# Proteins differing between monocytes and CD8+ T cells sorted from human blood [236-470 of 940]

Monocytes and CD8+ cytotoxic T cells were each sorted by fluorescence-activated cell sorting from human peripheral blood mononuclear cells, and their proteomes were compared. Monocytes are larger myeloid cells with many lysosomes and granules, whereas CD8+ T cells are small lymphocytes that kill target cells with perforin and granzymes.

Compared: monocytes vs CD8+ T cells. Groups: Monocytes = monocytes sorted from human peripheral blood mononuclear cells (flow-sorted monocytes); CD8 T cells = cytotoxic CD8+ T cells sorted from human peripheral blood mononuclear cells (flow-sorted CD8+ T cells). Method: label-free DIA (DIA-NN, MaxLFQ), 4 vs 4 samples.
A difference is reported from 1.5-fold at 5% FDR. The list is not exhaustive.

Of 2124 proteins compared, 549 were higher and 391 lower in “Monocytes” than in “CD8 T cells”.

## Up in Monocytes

| Gene name | Name | Factor | Same direction in |
| --- | --- | --- | --- |
| FBP1 | Fructose-1,6-bisphosphatase 1 | 5.4× | 4/4 |
| SH3BGRL | Adapter SH3BGRL | 5.4× | 4/4 |
| ERP29 | Endoplasmic reticulum resident protein 29 | 5.4× | 4/4 |
| FAH | Fumarylacetoacetase | 5.3× | 4/4 |
| ITGB2 | Integrin beta-2 | 5.2× | 4/4 |
| SERPINB8 | Serpin B8 | 5.2× | 4/4 |
| RRBP1 | Ribosome-binding protein 1 | 5.2× | 4/4 |
| GPX1 | Glutathione peroxidase 1 | 5.2× | 4/4 |
| LAMP2 | Lysosome-associated membrane glycoprotein 2 | 5.2× | 4/4 |
| CERT1 | Ceramide transfer protein | 5.2× | 4/4 |
| S100A6 | Protein S100-A6 | 5.1× | 4/4 |
| STING1 | Stimulator of interferon genes protein | 5.1× | 4/4 |
| CCDC93 | Coiled-coil domain-containing protein 93 | 5.1× | 4/4 |
| PECAM1 | Platelet endothelial cell adhesion molecule | 5.1× | 4/4 |
| HSD17B4 | Peroxisomal multifunctional enzyme type 2 | 5× | 4/4 |
| TPD52L2 | Tumor protein D54 | 5× | 4/4 |
| ERP44 | Endoplasmic reticulum resident protein 44 | 4.9× | 4/4 |
| SERPINB1 | Leukocyte elastase inhibitor | 4.8× | 4/4 |
| FTL | Ferritin light chain | 4.8× | 4/4 |
| ARL8B | ADP-ribosylation factor-like protein 8B | 4.8× | 4/4 |
| TMEM205 | Transmembrane protein 205 | 4.8× | 4/4 |
| PICALM | Phosphatidylinositol-binding clathrin assembly protein | 4.7× | 4/4 |
| BLVRA | Biliverdin reductase A | 4.6× | 4/4 |
| YWHAH | 14-3-3 protein eta | 4.6× | 4/4 |
| MX1 | Interferon-induced GTP-binding protein Mx1 | 4.6× | 4/4 |
| IGF2R | Cation-independent mannose-6-phosphate receptor | 4.6× | 4/4 |
| NAGK | N-acetyl-D-glucosamine kinase | 4.5× | 4/4 |
| RAB2A | Ras-related protein Rab-2A | 4.5× | 4/4 |
| VAMP8 | Vesicle-associated membrane protein 8 | 4.5× | 4/4 |
| SORD | Sorbitol dehydrogenase | 4.4× | 4/4 |
| GLIPR2 | Golgi-associated plant pathogenesis-related protein 1 | 4.4× | 4/4 |
| NAGA | Alpha-N-acetylgalactosaminidase | 4.4× | 4/4 |
| AP1S2 | AP-1 complex subunit sigma-2 | 4.4× | 4/4 |
| RTN4 | Reticulon-4 | 4.3× | 4/4 |
| TKT | Transketolase | 4.3× | 4/4 |
| DPYD | Dihydropyrimidine dehydrogenase [NADP(+)] | 4.3× | 4/4 |
| ATL3 | Atlastin-3 | 4.3× | 4/4 |
| SNX3 | Sorting nexin-3 | 4.3× | 4/4 |
| ARRB2 | Beta-arrestin-2 | 4.2× | 4/4 |
| TMSB4X | Thymosin beta-4 | 4.1× | 4/4 |
| BSG | Basigin | 4.1× | 4/4 |
| GSTP1 | Glutathione S-transferase P | 4.1× | 4/4 |
| BCL2L13 | Bcl-2-like protein 13 | 4× | 4/4 |
| HEBP1 | Heme-binding protein 1 | 4× | 4/4 |
| MBOAT7 | Membrane-bound acylglycerophosphatidylinositol O-acyltransferase MBOAT7 | 3.9× | 4/4 |
| ARRB1 | Beta-arrestin-1 | 3.9× | 4/4 |
| HSD17B12 | Very-long-chain 3-oxoacyl-CoA reductase | 3.9× | 4/4 |
| TRIM25 | E3 ubiquitin/ISG15 ligase TRIM25 | 3.9× | 4/4 |
| CAT | Catalase | 3.9× | 4/4 |
| LAMTOR1 | Ragulator complex protein LAMTOR1 | 3.8× | 4/4 |
| RAB18 | Ras-related protein Rab-18 | 3.8× | 4/4 |
| PDIA6 | Protein disulfide-isomerase A6 | 3.7× | 4/4 |
| WARS1 | Tryptophan--tRNA ligase, cytoplasmic | 3.7× | 4/4 |
| FEN1 | Flap endonuclease 1 | 3.7× | 4/4 |
| PLEKHO2 | Pleckstrin homology domain-containing family O member 2 | 3.6× | 4/4 |
| ARHGAP1 | Rho GTPase-activating protein 1 | 3.6× | 4/4 |
| SNX5 | Sorting nexin-5 | 3.6× | 4/4 |
| HSPA1A/HSPA1B | Heat shock 70 kDa protein 1A | 3.6× | 4/4 |
| HSP90B1 | Endoplasmin | 3.6× | 4/4 |
| WASHC2A/WASHC2C | WASH complex subunit 2A | 3.5× | 4/4 |
| NANS | N-acetylneuraminate-9-phosphate synthase | 3.5× | 4/4 |
| POR | NADPH--cytochrome P450 reductase | 3.5× | 4/4 |
| SLC3A2 | Amino acid transporter heavy chain SLC3A2 | 3.5× | 4/4 |
| TXNRD2 | Thioredoxin reductase 2, mitochondrial | 3.5× | 4/4 |
| ANXA5 | Annexin A5 | 3.5× | 4/4 |
| PDXK | Pyridoxal kinase | 3.5× | 4/4 |
| AK2 | Adenylate kinase 2, mitochondrial | 3.4× | 4/4 |
| ACBD3 | Golgi resident protein GCP60 | 3.4× | 4/4 |
| S100A11 | Protein S100-A11 | 3.4× | 4/4 |
| PLEK | Pleckstrin | 3.4× | 4/4 |
| SRPRA | Signal recognition particle receptor subunit alpha | 3.4× | 4/4 |
| SNAP23 | Synaptosomal-associated protein 23 | 3.4× | 4/4 |
| COMMD10 | COMM domain-containing protein 10 | 3.4× | 4/4 |
| CNPY2 | Protein canopy homolog 2 | 3.4× | 4/4 |
| GIT2 | ARF GTPase-activating protein GIT2 | 3.4× | 4/4 |
| YWHAE | 14-3-3 protein epsilon | 3.3× | 4/4 |
| GMIP | GEM-interacting protein | 3.3× | 4/4 |
| HS1BP3 | HCLS1-binding protein 3 | 3.3× | 4/4 |
| BROX | BRO1 domain-containing protein BROX | 3.3× | 4/4 |
| SCCPDH | Saccharopine dehydrogenase-like oxidoreductase | 3.3× | 4/4 |
| MCM3 | DNA replication licensing factor MCM3 | 3.3× | 4/4 |
| RAB27A | Ras-related protein Rab-27A | 3.3× | 4/4 |
| HDLBP | Vigilin | 3.3× | 4/4 |
| LTA4H | Leukotriene A-4 hydrolase | 3.3× | 4/4 |
| PKM | Pyruvate kinase PKM | 3.3× | 4/4 |
| VAT1 | Synaptic vesicle membrane protein VAT-1 homolog | 3.2× | 4/4 |
| ARF4 | ADP-ribosylation factor 4 | 3.2× | 4/4 |
| PGLS | 6-phosphogluconolactonase | 3.2× | 4/4 |
| H1-5 | Histone H1.5 | 3.2× | 4/4 |
| SLC2A3 | Solute carrier family 2, facilitated glucose transporter member 3 | 3.2× | 4/4 |
| PARVG | Gamma-parvin | 3.1× | 4/4 |
| MAPK14 | Mitogen-activated protein kinase 14 | 3.1× | 4/4 |
| NT5C2 | Cytosolic purine 5'-nucleotidase | 3.1× | 4/4 |
| GALK1 | Galactokinase | 3.1× | 4/4 |
| MCM2 | DNA replication licensing factor MCM2 | 3.1× | 4/4 |
| DNAJB11 | DnaJ homolog subfamily B member 11 | 3× | 4/4 |
| GLB1 | Beta-galactosidase | 3× | 4/4 |
| PRDX4 | Peroxiredoxin-4 | 3× | 4/4 |
| XPNPEP1 | Xaa-Pro aminopeptidase 1 | 2.9× | 4/4 |
| MTHFD1 | C-1-tetrahydrofolate synthase, cytoplasmic | 2.9× | 4/4 |
| ADAM10 | Disintegrin and metalloproteinase domain-containing protein 10 | 2.9× | 4/4 |
| SCAMP2 | Secretory carrier-associated membrane protein 2 | 2.9× | 4/4 |
| NIPSNAP3A | Protein NipSnap homolog 3A | 2.9× | 4/4 |

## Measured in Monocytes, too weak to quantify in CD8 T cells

| Gene | Protein | Replicates detected |
| --- | --- | --- |
| SPI1 | Transcription factor PU.1 | 4/4 |
| ALOX5 | Polyunsaturated fatty acid 5-lipoxygenase | 4/4 |
| ZNF185 | Zinc finger protein 185 | 4/4 |
| STX12 | Syntaxin-12 | 4/4 |
| MPST | 3-mercaptopyruvate sulfurtransferase | 4/4 |
| MLKL | Mixed lineage kinase domain-like protein | 4/4 |
| TCIRG1 | V-type proton ATPase 116 kDa subunit a 3 | 4/4 |
| PLOD3 | Multifunctional procollagen lysine hydroxylase and glycosyltransferase LH3 | 4/4 |
| PLCG2 | 1-phosphatidylinositol 4,5-bisphosphate phosphodiesterase gamma-2 | 4/4 |
| TST | Thiosulfate sulfurtransferase | 4/4 |
| LPCAT2 | Lysophosphatidylcholine acyltransferase 2 | 4/4 |
| GRIPAP1 | GRIP1-associated protein 1 | 4/4 |
| CYP27A1 | Sterol 26-hydroxylase, mitochondrial | 4/4 |
| TMT1A | Thiol S-methyltransferase TMT1A | 4/4 |
| IMPDH1 | Inosine-5'-monophosphate dehydrogenase 1 | 4/4 |
| TBXAS1 | Thromboxane-A synthase | 4/4 |
| IGF2BP2 | Insulin-like growth factor 2 mRNA-binding protein 2 | 4/4 |
| MPEG1 | Macrophage-expressed gene 1 protein | 4/4 |
| RHEB | GTP-binding protein Rheb | 4/4 |
| FGD2 | FYVE, RhoGEF and PH domain-containing protein 2 | 4/4 |
| PTPN12 | Tyrosine-protein phosphatase non-receptor type 12 | 4/4 |
| MCM5 | DNA replication licensing factor MCM5 | 4/4 |
| ASL | Argininosuccinate lyase | 4/4 |
| KBTBD11 | Kelch repeat and BTB domain-containing protein 11 | 4/4 |
| ADGRE5 | Adhesion G protein-coupled receptor E5 | 4/4 |
| PAK1 | Serine/threonine-protein kinase PAK 1 | 4/4 |
| PDIA5 | Protein disulfide-isomerase A5 | 4/4 |
| DUSP3 | Dual specificity protein phosphatase 3 | 4/4 |
| KIAA0513 | Uncharacterized protein KIAA0513 | 4/4 |
| CD300A | CMRF35-like molecule 8 | 4/4 |

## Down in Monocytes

| Symbol | Description | Factor | Same direction in |
| --- | --- | --- | --- |
| LPXN | Leupaxin | 3.4× | 4/4 |
| TAP1 | Antigen peptide transporter 1 | 3.4× | 4/4 |
| GALM | Galactose mutarotase | 3.3× | 3/3 |
| PEF1 | Peflin | 3.3× | 4/4 |
| DLST | Dihydrolipoyllysine-residue succinyltransferase component of 2-oxoglutarate dehydrogenase complex, mitochondrial | 3.3× | 4/4 |
| PPP1R2 | Protein phosphatase inhibitor 2 | 3.3× | 2/2 |
| PACS1 | Phosphofurin acidic cluster sorting protein 1 | 3.3× | 2/2 |
| TAPBP | Tapasin | 3.3× | 4/4 |
| EPB41 | Protein 4.1 | 3.2× | 4/4 |
| SPTBN1 | Spectrin beta chain, non-erythrocytic 1 | 3.2× | 4/4 |
| DNPEP | Aspartyl aminopeptidase | 3.2× | 4/4 |
| MYH2 | Myosin-2 | 3.2× | 3/3 |
| SPTAN1 | Spectrin alpha chain, non-erythrocytic 1 | 3.2× | 4/4 |
| GBP2 | Guanylate-binding protein 2 | 3.1× | 4/4 |
| FYB1 | FYN-binding protein 1 | 3.1× | 4/4 |
| MYH11 | Myosin-11 | 3.1× | 4/4 |
| H2BC17/H2BC3 | Histone H2B type 1-O | 3.1× | 4/4 |
| CKM | Creatine kinase M-type | 3.1× | 4/4 |
| SEPTIN7 | Septin-7 | 3× | 4/4 |
| SEPTIN11 | Septin-11 | 3× | 4/4 |
| PSMD5 | 26S proteasome non-ATPase regulatory subunit 5 | 3× | 4/4 |
| ZRANB2 | Zinc finger Ran-binding domain-containing protein 2 | 3× | 4/4 |
| ADH5 | Alcohol dehydrogenase class-3 | 3× | 4/4 |
| RASA3 | Ras GTPase-activating protein 3 | 3× | 2/2 |
| UBLCP1 | Ubiquitin-like domain-containing CTD phosphatase 1 | 3× | 4/4 |
| ZNF512 | Zinc finger protein 512 | 2.9× | 3/3 |
| RAB29 | Ras-related protein Rab-7L1 | 2.9× | 3/3 |
| LHPP | Phospholysine phosphohistidine inorganic pyrophosphate phosphatase | 2.9× | 4/4 |
| DOCK10 | Dedicator of cytokinesis protein 10 | 2.9× | 4/4 |
| GDPD3 | Lysophospholipase D GDPD3 | 2.9× | 4/4 |
| HSPB1 | Heat shock protein beta-1 | 2.8× | 4/4 |
| PITHD1 | PITH domain-containing protein 1 | 2.8× | 4/4 |
| TAP2 | Antigen peptide transporter 2 | 2.8× | 4/4 |
| SNU13 | NHP2-like protein 1 | 2.8× | 4/4 |
| IMPA1 | Inositol monophosphatase 1 | 2.8× | 4/4 |
| NFKB1 | Nuclear factor NF-kappa-B p105 subunit | 2.8× | 4/4 |
| CNK3/IPCEF1/IPCEF1 | CNK3/IPCEF1 fusion protein | 2.8× | 4/4 |
| PML | Protein PML | 2.8× | 4/4 |
| ADA | Adenosine deaminase | 2.8× | 2/2 |
| NOLC1 | Nucleolar and coiled-body phosphoprotein 1 | 2.8× | 4/4 |
| NPM1 | Nucleophosmin | 2.7× | 4/4 |
| BCKDHA | 2-oxoisovalerate dehydrogenase subunit alpha, mitochondrial | 2.7× | 4/4 |
| HIBADH | 3-hydroxyisobutyrate dehydrogenase, mitochondrial | 2.7× | 4/4 |
| GDI1 | Rab GDP dissociation inhibitor alpha | 2.7× | 4/4 |
| H1-4 | Histone H1.4 | 2.7× | 4/4 |
| SELENOH | Selenoprotein H | 2.7× | 4/4 |
| KIF2A | Kinesin-like protein KIF2A | 2.6× | 4/4 |
| HP1BP3 | Heterochromatin protein 1-binding protein 3 | 2.6× | 4/4 |
| DSTN | Destrin | 2.6× | 4/4 |
| RPRD1B | Regulation of nuclear pre-mRNA domain-containing protein 1B | 2.6× | 4/4 |
| NOP58 | Nucleolar protein 58 | 2.6× | 4/4 |
| LDHB | L-lactate dehydrogenase B chain | 2.6× | 4/4 |
| CGGBP1 | CGG triplet repeat-binding protein 1 | 2.6× | 3/3 |
| PIK3CD | Phosphatidylinositol 4,5-bisphosphate 3-kinase catalytic subunit delta isoform | 2.5× | 4/4 |
| PDPR | Pyruvate dehydrogenase phosphatase regulatory subunit, mitochondrial | 2.5× | 2/2 |
| HMOX2 | Heme oxygenase 2 | 2.5× | 2/2 |
| CRNKL1 | Crooked neck-like protein 1 | 2.5× | 3/3 |
| PFKP | ATP-dependent 6-phosphofructokinase, platelet type | 2.5× | 4/4 |
| ARHGAP25 | Rho GTPase-activating protein 25 | 2.5× | 4/4 |
| NAP1L4 | Nucleosome assembly protein 1-like 4 | 2.5× | 4/4 |
| ISOC1 | Isochorismatase domain-containing protein 1 | 2.5× | 4/4 |
| NIF3L1 | NIF3-like protein 1 | 2.5× | 4/4 |
| PEBP1 | Phosphatidylethanolamine-binding protein 1 | 2.5× | 4/4 |
| TFAM | Transcription factor A, mitochondrial | 2.5× | 4/4 |
| PRPSAP2 | Phosphoribosyl pyrophosphate synthase-associated protein 2 | 2.4× | 4/4 |
| RRAS2 | Ras-related protein R-Ras2 | 2.4× | 2/2 |
| PRPS1 | Ribose-phosphate pyrophosphokinase 1 | 2.4× | 3/3 |
| PHACTR2 | Phosphatase and actin regulator 2 | 2.4× | 3/3 |
| TMA7 | Translation machinery-associated protein 7 | 2.4× | 4/4 |
| PTER | N-acetyltaurine hydrolase | 2.4× | 4/4 |
| NSFL1C | NSFL1 cofactor p47 | 2.4× | 4/4 |
| BPNT1 | 3'(2'),5'-bisphosphate nucleotidase 1 | 2.4× | 4/4 |
| CDKN2AIP | CDKN2A-interacting protein | 2.4× | 4/4 |
| LIMD2 | LIM domain-containing protein 2 | 2.4× | 4/4 |
| PDHA1 | Pyruvate dehydrogenase E1 component subunit alpha, somatic form, mitochondrial | 2.3× | 4/4 |
| PPAT | Amidophosphoribosyltransferase | 2.3× | 4/4 |
| IAH1 | Isoamyl acetate-hydrolyzing esterase 1 homolog | 2.3× | 4/4 |
| LRBA | Lipopolysaccharide-responsive and beige-like anchor protein | 2.3× | 2/2 |
| SUCLG2 | Succinate--CoA ligase [GDP-forming] subunit beta, mitochondrial | 2.3× | 4/4 |
| SH3KBP1 | SH3 domain-containing kinase-binding protein 1 | 2.3× | 4/4 |
| GLOD4 | Glyoxalase domain-containing protein 4 | 2.3× | 4/4 |
| TRNT1 | CCA tRNA nucleotidyltransferase 1, mitochondrial | 2.2× | 3/3 |
| MYH6 | Myosin-6 | 2.2× | 4/4 |
| ERAP2 | Endoplasmic reticulum aminopeptidase 2 | 2.2× | 4/4 |
| FECH | Ferrochelatase, mitochondrial | 2.2× | 4/4 |
| GOT1 | Aspartate aminotransferase, cytoplasmic | 2.2× | 4/4 |
| SH3GLB2 | Endophilin-B2 | 2.2× | 4/4 |
| ATIC | Bifunctional purine biosynthesis protein ATIC | 2.2× | 4/4 |
| GIMAP1 | GTPase IMAP family member 1 | 2.2× | 4/4 |
| ADD1 | Alpha-adducin | 2.2× | 4/4 |
| WDR44 | WD repeat-containing protein 44 | 2.2× | 4/4 |
| FAM98B | Protein FAM98B | 2.2× | 4/4 |
| RNF213 | E3 ubiquitin-protein ligase RNF213 | 2.2× | 4/4 |
| DKC1 | H/ACA ribonucleoprotein complex subunit DKC1 | 2.2× | 4/4 |
| WDR43 | WD repeat-containing protein 43 | 2.1× | 3/3 |
| HMGB1 | High mobility group protein B1 | 2.1× | 4/4 |
| CIRBP | Cold-inducible RNA-binding protein | 2.1× | 4/4 |
| EML2 | Echinoderm microtubule-associated protein-like 2 | 2.1× | 4/4 |
| SARS1 | Serine--tRNA ligase, cytoplasmic | 2.1× | 4/4 |
| PDP1 | [Pyruvate dehydrogenase [acetyl-transferring]]-phosphatase 1, mitochondrial | 2.1× | 4/4 |
| RPA1 | Replication protein A 70 kDa DNA-binding subunit | 2.1× | 4/4 |
| ESYT1 | Extended synaptotagmin-1 | 2.1× | 4/4 |